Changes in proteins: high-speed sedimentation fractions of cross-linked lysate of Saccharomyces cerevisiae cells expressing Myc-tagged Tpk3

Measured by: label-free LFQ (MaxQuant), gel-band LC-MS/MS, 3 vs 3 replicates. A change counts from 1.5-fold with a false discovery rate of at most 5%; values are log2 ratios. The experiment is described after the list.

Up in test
gene_name,accession,protein_name,log2_ratio,same_direction_in
RTN2,Q12443,Reticulon-like protein 2,+6.8,3/3
ALD3,P54114,Aldehyde dehydrogenase [NAD(P)+] 2,+6.4,3/3
MSC1,Q03104,Meiotic sister chromatid recombination protein 1,+4.3,3/3
TFS1,P14306,Carboxypeptidase Y inhibitor,+3.5,3/3
HSP104,P31539,Heat shock protein 104,+3.3,3/3
HSP78,P33416,"Heat shock protein 78, mitochondrial",+3.2,3/3
PGM2,P37012,Phosphoglucomutase 2,+3.1,3/3
SOL4,P53315,6-phosphogluconolactonase 4,+3.0,3/3
HSP82,P02829,ATP-dependent molecular chaperone HSP82,+2.7,3/3
CTT1,P06115,Catalase T,+2.6,3/3
DCS2,Q12123,Inactive diphosphatase DCS2,+2.5,3/3
OPI10,Q08202,Protein OPI10,+2.5,3/3
YJR096W,P47137,Uncharacterized oxidoreductase YJR096W,+2.3,3/3
FES1,P38260,Hsp70 nucleotide exchange factor FES1,+2.2,3/3
AIM17,P23180,Probable oxidoreductase AIM17,+2.1,3/3
HSP42,Q12329,Heat shock protein 42,+2.1,3/3
SDS24,P38314,Protein SDS24,+2.1,3/3
SSE2,P32590,Heat shock protein homolog SSE2,+2.0,3/3
GRE3,P38715,NADPH-dependent aldose reductase GRE3,+2.0,3/3
CPR6,P53691,Peptidyl-prolyl cis-trans isomerase CPR6,+1.8,3/3
TSL1,P38427,Trehalose synthase complex regulatory subunit TSL1,+1.8,3/3
SSA4,P22202,Heat shock protein SSA4,+1.8,3/3
ERO1,Q03103,Endoplasmic oxidoreductin-1,+1.8,3/3
GCY1,P14065,Glycerol 2-dehydrogenase (NADP(+)),+1.7,3/3
GDB1,Q06625,Glycogen debranching enzyme,+1.6,3/3
TDH1,P00360,Glyceraldehyde-3-phosphate dehydrogenase 1,+1.6,3/3
DDR48,P18899,Stress protein DDR48,+1.6,3/3
ALD4,P46367,"Potassium-activated aldehyde dehydrogenase, mitochondrial",+1.5,3/3
NNR2,P36059,ATP-dependent (S)-NAD(P)H-hydrate dehydratase,+1.5,3/3
NCE103,P53615,Carbonic anhydrase,+1.5,3/3
STI1,P15705,Heat shock protein STI1,+1.5,3/3
PNC1,P53184,Nicotinamidase,+1.4,3/3
ZPR1,P53303,Zinc finger chaperone ZPR1,+1.4,3/3
TPS1,Q00764,"Alpha,alpha-trehalose-phosphate synthase [UDP-forming] 56 kDa subunit",+1.4,3/3
CUZ1,P53899,CDC48-associated ubiquitin-like/zinc finger protein 1,+1.3,3/3
AHA1,Q12449,Hsp90 co-chaperone AHA1,+1.3,3/3
HXK1,P04806,Hexokinase-1,+1.3,3/3
SIS1,P25294,Protein SIS1,+1.3,3/3
SSA1,P10591,Heat shock protein SSA1,+1.3,3/3
GLK1,P17709,Glucokinase-1,+1.3,3/3
MDJ1,P35191,"DnaJ homolog 1, mitochondrial",+1.2,3/3
KAR2,P16474,Endoplasmic reticulum chaperone BiP,+1.2,3/3
CYB2,P00175,L-lactate dehydrogenase (cytochrome),+1.2,3/3
GAD1,Q04792,Glutamate decarboxylase,+1.2,3/3
GOR1,P53839,Glyoxylate reductase 1,+1.2,3/3
MPD1,Q12404,Protein disulfide-isomerase MPD1,+1.1,3/3
HSP31,Q04432,Glutathione-independent glyoxalase HSP31,+1.1,3/3
GPI8,P49018,GPI-anchor transamidase,+1.1,3/3
YMR196W,Q04336,Uncharacterized protein YMR196W,+1.1,3/3
BDH1,P39714,"(R,R)-butanediol dehydrogenase",+1.1,3/3
ALD2,P47771,Aldehyde dehydrogenase [NAD(P)+] 1,+1.0,3/3
SOL1,P50278,6-phosphogluconolactonase-like protein 1,+1.0,3/3
HSC82,P15108,ATP-dependent molecular chaperone HSC82,+1.0,3/3
MBF1,O14467,Multiprotein-bridging factor 1,+1.0,3/3
UTP10,P42945,U3 small nucleolar RNA-associated protein 10,+0.9,3/3
TPS2,P31688,Trehalose-phosphatase,+0.9,3/3
NOP1,P15646,rRNA 2'-O-methyltransferase fibrillarin,+0.9,3/3
YPR127W,Q06494,Putative pyridoxal reductase,+0.9,3/3
YAP1802,P53309,Clathrin coat assembly protein AP180B,+0.8,2/2
CAR2,P07991,Ornithine aminotransferase,+0.8,3/3
NTH1,P32356,Cytosolic neutral trehalase,+0.8,3/3
ISW2,Q08773,ISWI chromatin-remodeling complex ATPase ISW2,+0.8,3/3
HXT7/HXT6,P39004,High-affinity hexose transporter HXT7,+0.8,3/3
YGR130C,P53278,Uncharacterized protein YGR130C,+0.8,3/3
POM33,Q12164,Pore membrane protein of 33 kDa,+0.8,3/3
GPD1,Q00055,Glycerol-3-phosphate dehydrogenase [NAD(+)] 1,+0.8,3/3
GCV1,P48015,"Aminomethyltransferase, mitochondrial",+0.8,3/3
DAK1,P54838,Dihydroxyacetone kinase 1,+0.8,3/3
UTP9,P38882,U3 small nucleolar RNA-associated protein 9,+0.8,3/3
THI22,Q06490,Thiamine biosynthesis protein THI22,+0.8,3/3
APE1,P14904,Vacuolar aminopeptidase 1,+0.8,3/3
GSY2,P27472,Glycogen [starch] synthase isoform 2,+0.7,3/3
NOP12,Q08208,Nucleolar protein 12,+0.7,3/3
CBF5,P33322,H/ACA ribonucleoprotein complex subunit CBF5,+0.7,3/3
YET3,Q07451,Endoplasmic reticulum transmembrane protein 3,+0.7,3/3
YET1,P35723,Endoplasmic reticulum transmembrane protein 1,+0.7,3/3
UGP1,P32861,UTP--glucose-1-phosphate uridylyltransferase,+0.7,3/3
YDL124W,Q07551,NADPH-dependent alpha-keto amide reductase,+0.7,3/3
ERV29,P53337,ER-derived vesicles protein ERV29,+0.7,3/3
LAA1,P39526,AP-1 accessory protein LAA1,+0.7,3/3
HCH1,P53834,Hsp90 co-chaperone HCH1,+0.7,3/3
HSP60,P19882,"Heat shock protein 60, mitochondrial",+0.6,3/3
NOC2,P39744,Nucleolar complex protein 2,+0.6,3/3
NAB2,P32505,Nuclear polyadenylated RNA-binding protein NAB2,+0.6,3/3
SYP1,P25623,Suppressor of yeast profilin deletion,+0.6,3/3
HSP10,P38910,"10 kDa heat shock protein, mitochondrial",+0.6,3/3
GUT2,P32191,"Glycerol-3-phosphate dehydrogenase, mitochondrial",+0.6,3/3
HXT5,P38695,Probable glucose transporter HXT5,+0.6,3/3
YPL247C,Q12523,WD repeat-containing protein YPL247C,+0.6,3/3
SSA2,P10592,Heat shock protein SSA2,+0.6,3/3
YRO2,P38079,Protein YRO2,+0.6,3/3
GAP1,P19145,General amino-acid permease GAP1,+0.6,3/3

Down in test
gene,accession,protein,log2_ratio,same_direction_in
URB2,P47108,Nucleolar pre-ribosomal-associated protein 2,-3.3,3/3
MAE1,P36013,"NAD-dependent malic enzyme, mitochondrial",-1.3,3/3
RSC30/YHR054C,P38781,Chromatin structure-remodeling complex protein RSC30,-1.1,2/2
ITR1,P30605,Myo-inositol transporter 1,-1.1,3/3
FAA4,P47912,Long-chain-fatty-acid--CoA ligase 4,-1.0,3/3
TKL2,P33315,Transketolase 2,-1.0,3/3
NAM9,P27929,Small ribosomal subunit protein uS4m,-0.9,3/3
MRPS8,Q03799,Small ribosomal subunit protein uS8m,-0.8,2/2
EMW1,P42842,Essential for maintenance of the cell wall protein 1,-0.8,3/3
GCN3,P14741,Translation initiation factor eIF2B subunit alpha,-0.7,3/3
EDC3,P39998,Enhancer of mRNA-decapping protein 3,-0.7,3/3
EXG1,P23776,"Glucan 1,3-beta-glucosidase I/II",-0.6,3/3
LYS4,P49367,"Homoaconitase, mitochondrial",-0.6,3/3
LIA1,P47120,Deoxyhypusine hydroxylase,-0.6,3/3

What differed: heat stress (39 C) vs unstressed, supernatant fraction. Yeast expressing Myc-tagged Tpk3 were either shifted to 39 °C or left unstressed, and cross-linked lysates were spun at high speed. This comparison covers the soluble supernatant fraction. Protein kinase A normally dampens the yeast stress response, which heat strongly activates.

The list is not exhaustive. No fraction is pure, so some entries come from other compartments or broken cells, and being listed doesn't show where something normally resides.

Chaperones (HSP104, HSP78, HSP82, HSP42, SSA4, SSE2, FES1, CPR6) and stress-induced metabolic enzymes (ALD3, PGM2, CTT1, TSL1, GDB1) increase in the soluble fraction after heat. Decreases can reflect movement of a protein into the pellet rather than loss from the cell; transketolase TKL2, for example, is lower in this fraction after heat.